## KPNB1 (Karyopherin subunit beta 1), Chlorocebus sabaeus

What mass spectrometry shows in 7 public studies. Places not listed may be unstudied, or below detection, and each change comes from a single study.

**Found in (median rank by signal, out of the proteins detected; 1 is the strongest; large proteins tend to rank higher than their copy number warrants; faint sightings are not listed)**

COS-7 cells [#160 of 7900 (1 study)]
Vero E6 cells (Chlorocebus sabaeus with Severe acute respiratory syndrome coronavirus 2) [#150 of 2900 (6 studies, 120 to 900)]
Vero E6 cells [#650 of 5100 (2 studies, 380 to 930)]